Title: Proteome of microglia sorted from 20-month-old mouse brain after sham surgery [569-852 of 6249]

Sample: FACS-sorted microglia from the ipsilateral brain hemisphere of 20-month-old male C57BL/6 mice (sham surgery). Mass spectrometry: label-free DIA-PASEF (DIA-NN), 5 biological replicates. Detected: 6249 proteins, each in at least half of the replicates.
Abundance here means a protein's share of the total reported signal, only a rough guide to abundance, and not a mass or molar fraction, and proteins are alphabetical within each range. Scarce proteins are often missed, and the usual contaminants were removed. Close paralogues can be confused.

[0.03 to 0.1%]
Abracl (Costars family protein ABRACL) [Q4KML4]
Acadl (Long-chain specific acyl-CoA dehydrogenase, mitochondrial) [P51174]
Acp1 (Low molecular weight phosphotyrosine protein phosphatase) [Q9D358]
Afg2a (ATPase family gene 2 protein homolog A) [Q3UMC0]
Ahcy (Adenosylhomocysteinase) [P50247]
Atp5mf (ATP synthase F(0) complex subunit f, mitochondrial) [P56135]
Brk1 (Protein BRICK1) [Q91VR8]
Cct2 (T-complex protein 1 subunit beta) [P80314]
Cct3 (T-complex protein 1 subunit gamma) [P80318]
Celf2 (CUGBP Elav-like family member 2) [Q9Z0H4]
Cyb5b (Cytochrome b5 type B) [Q9CQX2]
Cyfip1 (Cytoplasmic FMR1-interacting protein 1) [Q7TMB8]
Dazap1 (DAZ-associated protein 1) [Q9JII5]
Ddost (Dolichyl-diphosphooligosaccharide--protein glycosyltransferase 48 kDa subunit) [O54734]
Ddx1 (ATP-dependent RNA helicase DDX1) [Q91VR5]
Dld (Dihydrolipoyl dehydrogenase, mitochondrial) [O08749]
Dynll1 (Dynein light chain 1, cytoplasmic) [P63168]
Elob (Elongin-B) [P62869]
Fam98b (Protein FAM98B) [Q80VD1]
Fcgr2 (Low affinity immunoglobulin gamma Fc region receptor II) [P08101]
Ganab (Neutral alpha-glucosidase AB) [Q8BHN3]
Gng12 (Guanine nucleotide-binding protein G(I)/G(S)/G(O) subunit gamma-12) [Q9DAS9]
Gss (Glutathione synthetase) [P51855]
Gsto1 (Glutathione S-transferase omega-1) [O09131]
Itgb5 (Integrin beta-5) [O70309]
Lap3 (Cytosol aminopeptidase) [Q9CPY7]
Lsm3 (U6 snRNA-associated Sm-like protein LSm3) [P62311]
Ly86 (Lymphocyte antigen 86) [O88188]
Myl1 (Myosin light chain 1/3, skeletal muscle isoform) [P05977]
Napa (Alpha-soluble NSF attachment protein) [Q9DB05]
Ndufb10 (NADH dehydrogenase [ubiquinone] 1 beta subcomplex subunit 10) [Q9DCS9]
P2ry12 (P2Y purinoceptor 12) [Q9CPV9]
Ppa2 (Inorganic pyrophosphatase 2, mitochondrial) [Q91VM9]
Ppp1r18 (Phostensin) [Q8BQ30]
Ppp1r7 (Protein phosphatase 1 regulatory subunit 7) [Q3UM45]
Ppp2cb (Serine/threonine-protein phosphatase 2A catalytic subunit beta isoform) [P62715]
Prpf19 (Pre-mRNA-processing factor 19) [Q99KP6]
Psmd4 (26S proteasome non-ATPase regulatory subunit 4) [O35226]
RTRAF (RNA transcription, translation and transport factor protein) [Q9CQE8]
S100a13 (Protein S100-A13) [P97352]
Slmap (Sarcolemmal membrane-associated protein) [Q3URD3]
Smap (Small acidic protein) [Q9R0P4]
Ssb (Lupus La protein homolog) [P32067]
Tmem109 (Voltage-gated monoatomic cation channel TMEM109) [Q3UBX0]
Trmt112 (Multifunctional methyltransferase subunit TRM112-like protein) [Q9DCG9]
Txndc17 (Thioredoxin domain-containing protein 17) [Q9CQM5]
U2af1 (Splicing factor U2AF 35 kDa subunit) [Q9D883]
Vwa5a (von Willebrand factor A domain-containing protein 5A) [Q99KC8]

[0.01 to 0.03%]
Abat (4-aminobutyrate aminotransferase, mitochondrial) [P61922]
Acaa1a (3-ketoacyl-CoA thiolase A, peroxisomal) [Q921H8]
Acot2 (Acyl-coenzyme A thioesterase 2, mitochondrial) [Q9QYR9]
Actn4 (Alpha-actinin-4) [P57780]
Adss1 (Adenylosuccinate synthetase isozyme 1) [P28650]
Ak2 (Adenylate kinase 2, mitochondrial) [Q9WTP6]
Anxa2 (Annexin A2) [P07356]
Anxa4 (Annexin A4) [P97429]
Apbb1ip (Amyloid beta A4 precursor protein-binding family B member 1-interacting protein) [Q8R5A3]
Apoe (Apolipoprotein E) [P08226]
Aprt (Adenine phosphoribosyltransferase) [P08030]
As3mt (Arsenite methyltransferase) [Q91WU5]
Atm (Serine-protein kinase ATM) [Q62388]
Atp1b2 (Sodium/potassium-transporting ATPase subunit beta-2) [P14231]
Atp5po (ATP synthase peripheral stalk subunit OSCP, mitochondrial) [Q9DB20]
Atp6v1b2 (V-type proton ATPase subunit B, brain isoform) [P62814]
Atp6v1g1 (V-type proton ATPase subunit G 1) [Q9CR51]
Bacc1 (BPTF-associated chromatin complex component 1) [Q9DCT6]
Bcap31 (B-cell receptor-associated protein 31) [Q61335]
Bclaf1 (Bcl-2-associated transcription factor 1) [Q8K019]
Blvra (Biliverdin reductase A) [Q9CY64]
Blvrb (Flavin reductase (NADPH)) [Q923D2]
Bub3 (Mitotic checkpoint protein BUB3) [Q9WVA3]
Calu (Calumenin) [O35887]
Cat (Catalase) [P24270]
Cbr1 (Carbonyl reductase [NADPH] 1) [P48758]
Cct5 (T-complex protein 1 subunit epsilon) [P80316]
Cd2bp2 (CD2 antigen cytoplasmic tail-binding protein 2) [Q9CWK3]
Cdc37 (Hsp90 co-chaperone Cdc37) [Q61081]
Cenpv (Centromere protein V) [Q9CXS4]
Cep170 (Centrosomal protein of 170 kDa) [Q6A065]
Chchd3 (MICOS complex subunit Mic19) [Q9CRB9]
Chmp1b1 (Charged multivesicular body protein 1B1) [Q99LU0]
Chmp4b (Charged multivesicular body protein 4b) [Q9D8B3]
Cmpk2 (UMP-CMP kinase 2, mitochondrial) [Q3U5Q7]
Cnpy3 (Protein canopy homolog 3) [Q9DAU1]
Creb1 (Cyclic AMP-responsive element-binding protein 1) [Q01147]
Crot (Peroxisomal carnitine O-octanoyltransferase) [Q9DC50]
Cstf2 (Cleavage stimulation factor subunit 2) [Q8BIQ5]
Ctbp1 (C-terminal-binding protein 1) [O88712]
Ctsf (Cathepsin F) [Q9R013]
Cyb5r3 (NADH-cytochrome b5 reductase 3) [Q9DCN2]
Cycs (Cytochrome c, somatic) [P62897]
Dad1 (Dolichyl-diphosphooligosaccharide--protein glycosyltransferase subunit DAD1) [P61804]
Dbnl (Drebrin-like protein) [Q62418]
Dctn2 (Dynactin subunit 2) [Q99KJ8]
Ddt (D-dopachrome decarboxylase) [O35215]
Dlst (Dihydrolipoyllysine-residue succinyltransferase component of 2-oxoglutarate dehydrogenase complex, mitochondrial) [Q9D2G2]
Dnaja2 (DnaJ homolog subfamily A member 2) [Q9QYJ0]
Dnajc8 (DnaJ homolog subfamily C member 8) [Q6NZB0]
Dnttip2 (Deoxynucleotidyltransferase terminal-interacting protein 2) [Q8R2M2]
Dsp (Desmoplakin) [E9Q557]
Echs1 (Enoyl-CoA hydratase, mitochondrial) [Q8BH95]
Eci1 (Enoyl-CoA delta isomerase 1, mitochondrial) [P42125]
Eftud2 (116 kDa U5 small nuclear ribonucleoprotein component) [O08810]
Ehd4 (EH domain-containing protein 4) [Q9EQP2]
Eif1 (Eukaryotic translation initiation factor 1) [P48024]
Eif4a3 (Eukaryotic initiation factor 4A-III) [Q91VC3]
Eif6 (Eukaryotic translation initiation factor 6) [O55135]
Eloc (Elongin-C) [P83940]
Evl (Ena/VASP-like protein) [P70429]
Fbl (rRNA 2'-O-methyltransferase fibrillarin) [P35550]
Fermt3 (Fermitin family homolog 3) [Q8K1B8]
Fis1 (Mitochondrial fission 1 protein) [Q9CQ92]
Flna (Filamin-A) [Q8BTM8]
Fubp3 (Far upstream element (FUSE) binding protein 3) [A2AJ72]
G6pdx (Glucose-6-phosphate 1-dehydrogenase X) [Q00612]
Gamt (Guanidinoacetate N-methyltransferase) [O35969]
Gar1 (H/ACA ribonucleoprotein complex subunit 1) [Q9CY66]
Gatm (Glycine amidinotransferase, mitochondrial) [Q9D964]
Get3 (ATPase GET3) [O54984]
Glo1 (Lactoylglutathione lyase) [Q9CPU0]
Glrx (Glutaredoxin-1) [Q9QUH0]
Gmfg (Glia maturation factor gamma) [Q9ERL7]
Gnb1 (Guanine nucleotide-binding protein G(I)/G(S)/G(T) subunit beta-1) [P62874]
Gng5 (Guanine nucleotide-binding protein G(I)/G(S)/G(O) subunit gamma-5) [Q80SZ7]
Gnpda1 (Glucosamine-6-phosphate deaminase 1) [O88958]
Gns (N-acetylglucosamine-6-sulfatase) [Q8BFR4]
Gpd1l (Glycerol-3-phosphate dehydrogenase 1-like protein) [Q3ULJ0]
Gpd2 (Glycerol-3-phosphate dehydrogenase, mitochondrial) [Q64521]
Gpx1 (Glutathione peroxidase 1) [P11352]
Gvin1 (Interferon-induced very large GTPase 1) [Q80SU7]
Hadh (Hydroxyacyl-coenzyme A dehydrogenase, mitochondrial) [Q61425]
Hdhd2 (Haloacid dehalogenase-like hydrolase domain-containing protein 2) [Q3UGR5]
Hdlbp (Vigilin) [Q8VDJ3]
Hmox2 (Heme oxygenase 2) [O70252]
Ighg2c (Immunoglobulin heavy constant gamma 2C) [A0A0A6YY53]
Ikzf1 (DNA-binding protein Ikaros) [Q03267]
Il16 (Pro-interleukin-16) [O54824]
Ints14 (Integrator complex subunit 14) [Q8R3P6]
Khdrbs3 (KH domain-containing, RNA-binding, signal transduction-associated protein 3) [Q9R226]
Lims1 (LIM and senescent cell antigen-like-containing domain protein 1) [Q99JW4]
Lman2 (Vesicular integral-membrane protein VIP36) [Q9DBH5]
Lsm7 (U6 snRNA-associated Sm-like protein LSm7) [Q9CQQ8]
Lta4h (Leukotriene A-4 hydrolase) [P24527]
Luc7l2 (Putative RNA-binding protein Luc7-like 2) [Q7TNC4]
Lypla1 (Acyl-protein thioesterase 1) [P97823]
Lzic (Protein LZIC) [Q8K3C3]
M6pr (Cation-dependent mannose-6-phosphate receptor) [P24668]
Mat2b (Methionine adenosyltransferase 2 subunit beta) [Q99LB6]
Matr3 (Matrin-3) [Q8K310]
Mbnl1 (Muscleblind-like protein 1) [Q9JKP5]
Mcfd2 (Multiple coagulation factor deficiency protein 2 homolog) [Q8K5B2]
Mob1b (MOB kinase activator 1B) [Q8BPB0]
Morf4l1 (Mortality factor 4-like protein 1) [P60762]
Mpeg1 (Macrophage-expressed gene 1 protein) [A1L314]
Mtap (S-methyl-5'-thioadenosine phosphorylase) [Q9CQ65]
Mtdh (Protein LYRIC) [Q80WJ7]
Mydgf (Myeloid-derived growth factor) [Q9CPT4]
Myef2 (Myelin expression factor 2) [Q8C854]
Myg1 (MYG1 exonuclease) [Q9JK81]
Myo1f (Unconventional myosin-If) [P70248]
Naaa (N-acylethanolamine-hydrolyzing acid amidase) [Q9D7V9]
Nans (N-acetylneuraminate-9-phosphate synthase) [Q99J77]
Nap1l1 (Nucleosome assembly protein 1-like 1) [P28656]
Nap1l4 (Nucleosome assembly protein 1-like 4) [Q78ZA7]
Nars1 (Asparagine--tRNA ligase, cytoplasmic) [Q8BP47]
Naxe (NAD(P)H-hydrate epimerase) [Q8K4Z3]
Ncf1 (Neutrophil cytosol factor 1) [Q09014]
Nckap1l (Nck-associated protein 1-like) [Q8K1X4]
Ndrg2 (Protein NDRG2) [Q9QYG0]
Ndufb3 (NADH dehydrogenase [ubiquinone] 1 beta subcomplex subunit 3) [Q9CQZ6]
Ndufb5 (NADH dehydrogenase [ubiquinone] 1 beta subcomplex subunit 5, mitochondrial) [Q9CQH3]
Ndufb8 (NADH dehydrogenase [ubiquinone] 1 beta subcomplex subunit 8, mitochondrial) [Q9D6J5]
Ndufs2 (NADH dehydrogenase [ubiquinone] iron-sulfur protein 2, mitochondrial) [Q91WD5]
Ndufs5 (NADH dehydrogenase [ubiquinone] iron-sulfur protein 5) [Q99LY9]
Ndufs7 (NADH dehydrogenase [ubiquinone] iron-sulfur protein 7, mitochondrial) [Q9DC70]
Necap2 (Adaptin ear-binding coat-associated protein 2) [Q9D1J1]
Nipsnap1 (Protein NipSnap homolog 1) [O55125]
Oat (Ornithine aminotransferase, mitochondrial) [P29758]
Otub1 (Ubiquitin thioesterase OTUB1) [Q7TQI3]
Pa2g4 (Proliferation-associated protein 2G4) [P50580]
Pabpc4 (Polyadenylate-binding protein) [Q6PHQ9]
Pabpn1 (Polyadenylate-binding protein 2) [Q8CCS6]
Pak2 (Serine/threonine-protein kinase PAK 2) [Q8CIN4]
Parp1 (Poly [ADP-ribose] polymerase 1) [P11103]
Pcmt1 (Protein-L-isoaspartate(D-aspartate) O-methyltransferase) [P23506]
Pdap1 (28 kDa heat- and acid-stable phosphoprotein) [Q3UHX2]
Pgls (6-phosphogluconolactonase) [Q9CQ60]
Pgm2 (Phosphopentomutase) [Q7TSV4]
Phf5a (PHD finger-like domain-containing protein 5A) [P83870]
Phpt1 (14 kDa phosphohistidine phosphatase) [Q9DAK9]
Picalm (Phosphatidylinositol-binding clathrin assembly protein) [Q7M6Y3]
Pip4k2a (Phosphatidylinositol 5-phosphate 4-kinase type-2 alpha) [O70172]
Pitpna (Phosphatidylinositol transfer protein alpha isoform) [P53810]
Pla2g15 (Lysosomal phospholipase A and acyltransferase) [Q8VEB4]
Plp1 (Myelin proteolipid protein) [P60202]
Ppa1 (Inorganic pyrophosphatase) [Q9D819]
Ppm1g (Protein phosphatase 1G) [Q61074]
Ppp1cc (Serine/threonine-protein phosphatase PP1-gamma catalytic subunit) [P63087]
Ppp3r1 (Calcineurin subunit B type 1) [Q63810]
Prpf40a (Pre-mRNA-processing factor 40 homolog A) [Q9R1C7]
Psat1 (Phosphoserine aminotransferase) [Q99K85]
Psma1 (Proteasome subunit alpha type-1) [Q9R1P4]
Psmb3 (Proteasome subunit beta type-3) [Q9R1P1]
Psmb9 (Proteasome subunit beta type-9) [P28076]
Psmd13 (26S proteasome non-ATPase regulatory subunit 13) [Q9WVJ2]
Psmd14 (26S proteasome non-ATPase regulatory subunit 14) [O35593]
Psmd8 (26S proteasome non-ATPase regulatory subunit 8) [Q9CX56]
Pspc1 (Paraspeckle component 1) [Q8R326]
Ptges3 (Prostaglandin E synthase 3) [Q9R0Q7]
Ptpa (Serine/threonine-protein phosphatase 2A activator) [P58389]
Puf60 (Poly(U)-binding-splicing factor PUF60) [Q3UEB3]
Pura (Transcriptional activator protein Pur-alpha) [P42669]
Rad23b (UV excision repair protein RAD23 homolog B) [P54728]
Ralb (Ras-related protein Ral-B) [Q9JIW9]
Ranbp1 (Ran-specific GTPase-activating protein) [P34022]
Ranbp3 (Ran-binding protein 3) [Q9CT10]
Rangap1 (Ran GTPase-activating protein 1) [P46061]
Rbm25 (RNA-binding protein 25) [B2RY56]
Rbm39 (RNA-binding protein 39) [Q8VH51]
Rpl14 (Large ribosomal subunit protein eL14) [Q9CR57]
Rpl27 (Large ribosomal subunit protein eL27) [P61358]
Rpl27a (Large ribosomal subunit protein uL15) [P14115]
Rpl31 (Large ribosomal subunit protein eL31) [P62900]
Rpl7 (Large ribosomal subunit protein uL30) [P14148]
Rpl7a (Large ribosomal subunit protein eL8) [P12970]
Rpn2 (Dolichyl-diphosphooligosaccharide--protein glycosyltransferase subunit 2) [Q9DBG6]
Rprd1b (Regulation of nuclear pre-mRNA domain-containing protein 1B) [Q9CSU0]
Rps11 (Small ribosomal subunit protein uS17) [P62281]
Rps27 (Small ribosomal subunit protein eS27) [Q6ZWU9]
Rps27l (Small ribosomal subunit protein eS27-like) [Q6ZWY3]
Rps8 (Small ribosomal subunit protein eS8) [P62242]
Rsu1 (Ras suppressor protein 1) [Q01730]
Rtcb (RNA-splicing ligase RtcB homolog) [Q99LF4]
Ruvbl2 (RuvB-like 2) [Q9WTM5]
S100a9 (Protein S100-A9) [P31725]
Sae1 (SUMO-activating enzyme subunit 1) [Q9R1T2]
Safb2 (Scaffold attachment factor B2) [Q80YR5]
Sars1 (Serine--tRNA ligase, cytoplasmic) [P26638]
Sdf4 (45 kDa calcium-binding protein) [Q61112]
Sec13 (Protein SEC13 homolog) [Q9D1M0]
Septin2 (Septin-2) [P42208]
Septin7 (Septin-7) [O55131]
Septin8 (Septin-8) [Q8CHH9]
Serbp1 (SERPINE1 mRNA-binding protein 1) [Q9CY58]
Sf1 (Splicing factor 1) [Q64213]
Sf3a2 (Splicing factor 3A subunit 2) [Q62203]
Sf3a3 (Splicing factor 3A subunit 3) [Q9D554]
Sf3b1 (Splicing factor 3B subunit 1) [Q99NB9]
Sirt2 (NAD-dependent protein deacetylase sirtuin-2) [Q8VDQ8]
Slco2b1 (Solute carrier organic anion transporter family member 2B1) [Q8BXB6]
Snd1 (Staphylococcal nuclease domain-containing protein 1) [Q78PY7]
Snrnp70 (U1 small nuclear ribonucleoprotein 70 kDa) [Q62376]
Snx1 (Sorting nexin-1) [Q9WV80]
Snx3 (Sorting nexin-3) [O70492]
Sqor (Sulfide:quinone oxidoreductase, mitochondrial) [Q9R112]
Srgap2 (SLIT-ROBO Rho GTPase-activating protein 2) [Q91Z67]
Srm (Spermidine synthase) [Q64674]
Srrm1 (Serine/arginine repetitive matrix protein 1) [Q52KI8]
Srrm2 (Serine/arginine repetitive matrix protein 2) [Q8BTI8]
Srrt (Serrate RNA effector molecule homolog) [Q99MR6]
Stmn1 (Stathmin) [P54227]
Sumo1 (Small ubiquitin-related modifier 1) [P63166]
Tax1bp3 (Tax1-binding protein 3) [Q9DBG9]
Tcea1 (Transcription elongation factor A protein 1) [P10711]
Tf (Serotransferrin) [Q921I1]
Tfg (TFG protein) [Q9Z1A1]
Tmem119 (Transmembrane protein 119) [Q8R138]
Tnfaip8l2 (Tumor necrosis factor alpha-induced protein 8-like protein 2) [Q9D8Y7]
Tor1aip1 (Torsin-1A-interacting protein 1) [Q921T2]
Tpt1 (Translationally-controlled tumor protein) [P63028]
Tra2a (Transformer-2 protein homolog alpha) [Q6PFR5]
Ttc38 (Tetratricopeptide repeat protein 38) [A3KMP2]
Tubb6 (Tubulin beta-6 chain) [Q922F4]
Uba2 (SUMO-activating enzyme subunit 2) [Q9Z1F9]
Ubxn1 (UBX domain-containing protein 1) [Q922Y1]
Uqcrb (Cytochrome b-c1 complex subunit 7) [Q9D855]
Usp14 (Ubiquitin carboxyl-terminal hydrolase 14) [Q9JMA1]
Vamp8 (Vesicle-associated membrane protein 8) [O70404]
Vps26a (Vacuolar protein sorting-associated protein 26A) [P40336]
Vps29 (Vacuolar protein sorting-associated protein 29) [Q9QZ88]
Vps35 (Vacuolar protein sorting-associated protein 35) [Q9EQH3]
Vrk1 (Serine/threonine-protein kinase VRK1) [Q80X41]
Xpo1 (Exportin-1) [Q6P5F9]
Znf207 (BUB3-interacting and GLEBS motif-containing protein ZNF207) [Q9JMD0]